**DNA replication complex GINS protein SLD5 (Gins4), Mus musculus**

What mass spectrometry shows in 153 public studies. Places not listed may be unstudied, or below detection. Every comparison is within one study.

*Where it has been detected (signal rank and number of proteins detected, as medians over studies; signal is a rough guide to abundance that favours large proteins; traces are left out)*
- pluripotent stem cells	rank 1100 of 7000 (1 study)
- MIN6 cells	rank 1800 of 8300 (1 study)
- retinal progenitor cells	rank 1700 of 4700 (1 study)
- head	rank 2000 of 5800 (1 study)
- embryo head	rank 2200 of 7400 (1 study)
- activated splenocytes	rank 1900 of 5000 (1 study)
- embryo	rank 2100 of 5700 (1 study)
- gastruloids	rank 2000 of 5000 (1 study)
- full-grown oocytes	rank 1900 of 4200 (1 study)
- embryonic stem cells	rank 2100 of 5100 (22 studies, middle half 1600 to 2500)
- B16-F10 cells	rank 2600 of 7400 (1 study)
- CGR8 cells	rank 2400 of 6000 (1 study)
- reticulocytes	rank 1600 of 2500 (1 study)
- femur	rank 2500 of 6200 (1 study)
- T cells	rank 2800 of 7400 (1 study)
- spermatocytes	rank 2700 of 7000 (1 study)
- CLU177 cells	rank 2100 of 4100 (1 study)
- somites	rank 2900 of 7500 (1 study)
- CD4+ T cells	rank 2700 of 6600 (4 studies, 2000 to 4800)
- CD8+ T cells	rank 2800 of 6800 (8 studies, middle half 2400 to 3300)
- thymus	rank 3000 of 7800 (3 studies, 2000 to 3300)
- anterior presomitic mesoderm	rank 3000 of 7500 (1 study)
- Hepa 1-6 cells	rank 3100 of 7800 (1 study)
- MutuDC cells	rank 2900 of 6400 (1 study)
- RAW264.7 cells (Mus musculus with Streptococcus suis)	rank 1900 of 2800 (1 study)
- pelvis	rank 2800 of 6100 (1 study)
- posterior presomitic mesoderm	rank 3100 of 7400 (1 study)
- forearm bone	rank 2900 of 6400 (1 study)
- spleen	rank 3100 of 7500 (3 studies, 2300 to 4100)
- bone marrow pro/pre-B cells	rank 2400 of 4200 (1 study)
- round spermatids	rank 2900 of 6100 (2 studies, 2600 to 3100)
- Pfa1 cells	rank 2400 of 4100 (1 study)
- B cells	rank 3300 of 7500 (1 study)
- mIMCD3 cells	rank 2800 of 5400 (1 study)
- GT1-7 cells	rank 2300 of 3700 (1 study)
- bone marrow neutrophils	rank 2300 of 3400 (1 study)
- Ba/F3 cells	rank 3000 of 5700 (1 study)
- immortalized bone marrow-derived macrophages	rank 2600 of 4300 (4 studies, 2000 to 3900)
- mini-oocytes	rank 3100 of 6000 (1 study)
- embryonic fibroblasts	rank 3400 of 6800 (14 studies, middle half 2600 to 3900)
- pancreatic cancer organoids	rank 2900 of 5100 (1 study)
- blood progenitor cells	rank 3700 of 8300 (1 study)
- neuroblastoma tumor	rank 3700 of 8200 (2 studies, 2400 to 5000)
- γδT17 cells	rank 3200 of 6100 (1 study)
- NIH-3T3 cells	rank 3400 of 6800 (3 studies, 3200 to 4200)
- cytotoxic T cells	rank 3400 of 6600 (5 studies, 2800 to 4200)
- neocortex	rank 3000 of 5100 (1 study)
- spermatogonia	rank 3300 of 5900 (2 studies, 3200 to 3300)
- lymph node T cells	rank 3500 of 7000 (1 study)
- fibroblasts	rank 3000 of 4800 (1 study)
- C2C12 cells	rank 3600 of 7200 (1 study)
- Th2 cells	rank 3600 of 7200 (2 studies, 2400 to 4800)
- bone marrow inflammatory monocytes	rank 3500 of 6700 (1 study)
- bone marrow-derived macrophages	rank 3800 of 7800 (3 studies, 3000 to 3900)
- B16 cells	rank 3200 of 5600 (1 study)
- RAW264.7 cells	rank 3200 of 5300 (3 studies, 2500 to 3400)
- small cell lung cancer cells	rank 3300 of 5700 (1 study)
- immortalized macrophages	rank 3100 of 4900 (1 study)
- Neuro-2a cells	rank 3700 of 7200 (2 studies, 3200 to 4200)
- J774A.1 cells	rank 3400 of 5900 (1 study)
- ML-1 cells	rank 3700 of 7000 (1 study)
- pancreatic epithelial cells	rank 3300 of 5400 (1 study)
- spinal cord neural stem cells	rank 3300 of 5400 (1 study)
- hematopoietic progenitor cells	rank 3700 of 6600 (1 study)
- embryonic cerebral cortex	rank 3600 of 6200 (2 studies, 2900 to 4200)
- primary myoblasts	rank 3500 of 6000 (1 study)
- BV-2 cells	rank 3600 of 6200 (3 studies, 2700 to 3600)
- muscle stem cells	rank 4000 of 6900 (1 study)
- ovary	rank 4300 of 7900 (1 study)
- testis	rank 4300 of 7800 (4 studies, 4000 to 5300)
- spinal cord stem cell cultures	rank 4300 of 7700 (1 study)
- mast cells	rank 4000 of 6600 (1 study)
- bone marrow	rank 4300 of 7600 (2 studies, 4000 to 4700)
- LLC cells	rank 3700 of 5500 (1 study)
- colon	rank 5000 of 9400 (2 studies, 4600 to 5500)
- AML cells	rank 3900 of 5600 (1 study)
- E0771 cells	rank 4100 of 6000 (1 study)
- hepatoma cells	rank 5000 of 8600 (1 study)
- Th17 cells	rank 4200 of 6000 (1 study)
- IMG microglial cells	rank 4900 of 7700 (2 studies)

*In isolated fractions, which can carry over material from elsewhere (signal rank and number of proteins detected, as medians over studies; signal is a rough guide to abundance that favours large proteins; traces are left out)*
- gonadal white adipocytes, culture medium	rank 1500 of 6900 (1 study)
- stem cells, chromatin	rank 1200 of 4300 (1 study)
- bone marrow, cytoplasm	rank 2400 of 8000 (1 study)

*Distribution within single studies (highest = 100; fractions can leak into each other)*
- BV-2 cells 100, microglia 1
- fractions of neural stem cells: cytosol 100, whole 49, nucleus 25

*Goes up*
- LPS + IL-4 stimulation vs naive — primary B cells from mouse lymph nodes, activated in culture — quantified only in LPS + IL-4 (n=3)
- LPS and IL-4 (24 h) vs naive — CD19+ B cells sorted from lymph nodes of adult C57BL/6 mice — 23x (n=3)
- anti-CD40 (40 h) vs naive — B cells purified from lymph nodes of adult C57BL/6 mice — quantified only in CD40 (n=3)
- anti-CD40 + IL-4 (40 h) vs naive — B cells purified from lymph nodes of adult C57BL/6 mice — quantified only in CD40 + IL-4 (n=3)
- anti-IgM (40 h) vs naive — B cells purified from lymph nodes of adult C57BL/6 mice — quantified only in IgM (n=3)
- anti-IgM + anti-CD40 (40 h) vs naive — B cells purified from lymph nodes of adult C57BL/6 mice — quantified only in IgM + CD40 (n=3); this study has 2 more such comparisons
- T-cadherin siRNA vs control siRNA — C2C12 mouse myotubes — 1.6x (n=4)
- epiblast-like stem cells (72 h) vs 2iL ground state — mouse E14Tg2a embryonic stem cells — 1.8x (n=3)
- wild-type Citrobacter rodentium infection vs uninfected — intestinal epithelial cells isolated from the colon of mice — 1.4x (n=2)
- Pkp2 conditional knockout vs control — right ventricle of mice — 1.4x (n=5)

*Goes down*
- MYCi361 vs untreated, both activated — primary B cells from mouse lymph nodes — 4.4x (n=3)
- mTOR inhibitor (2 days) vs normal E4.5 — single pre-implantation mouse embryos — 1.6x (n=5)
- mTOR inhibitor (5 days) vs normal E4.5 — single pre-implantation mouse embryos — 3.1x (n=4)
- Compound 27 Elovl1 inhibitor (7 days) vs vehicle — membrane fraction of bone marrow cells from INR leukemic mice co-cultured with bone marrow endothelial cells — 2.2x (n=3)
- CD3/CD28 activation for 48 h vs non-stimulated, empty vector — primary CD4+ T cells from mice transduced with an empty vector — 1.7x (n=4)
- Elp3 knockout vs control, both with 50 nM rapamycin — mouse EPP2 pancreatic cancer cells with doxycycline-induced Cas9 — 1.6x (n=5)
- 450 mOsm/l medium vs 350 mOsm/l control, both at 37 °C — quiescent primary lung fibroblasts from mice, grown to confluence in culture — 1.5x (n=2)
- IgE, IL-4 and IL-33 vs untreated — cultured primary mouse mast cells — 1.9x (n=4)
- osmotic stress (sucrose 450 mosm/L, 24 h) vs control medium, both Bpgm knockdown — mouse embryonic fibroblast (MEF) cells — 3.1x (n=5)
- 4F mini-oocytes (day 21) vs in vivo fully grown oocytes — oocyte-like cells (mini-oocytes) induced in culture from mouse embryonic stem cells vs fully grown oocytes collected from ovaries of mice — 2.7x (n=3)
- 8F mini-oocytes (day 21) vs in vivo fully grown oocytes — oocyte-like cells (mini-oocytes) induced in culture from mouse embryonic stem cells vs fully grown oocytes collected from ovaries of mice — 3.1x (n=3)
- E15.5 vs E14 — neocortex lysate of CD-1 mice — 1.9x (n=3)
- cycloheximide vs control — mouse NIH/3T3 fibroblasts — 3.6x (n=4)
- LPS vs untreated, in ROSA control knockout cells — RAW264.7-Dox-Cas9 mouse macrophage cells with Cas9 induced by doxycycline — 2.3x (n=3)
- 4 weeks vs 1 week of age — spleen of C57BL/6J mice — 2.1x (n=10)
- 8 weeks vs 4 weeks of age — spleen of C57BL/6J mice — 1.8x (n=10)

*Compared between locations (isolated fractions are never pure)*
- nucleus vs whole cell input — mouse neural stem cells — 1.8x lower (n=4)
- nucleus vs cytosol — mouse neural stem cells — 3.8x lower (n=4)
- thymus vs spleen — Mus musculus — quantified only in thymus (n=3)

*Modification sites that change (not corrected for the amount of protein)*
- S12 phosphorylation (Q99LZ3): Fgfr2 lacking exon 18 overexpression vs GFP — mouse NMuMG mammary epithelial cells stably expressing the indicated construct — 1.6x lower (n=4)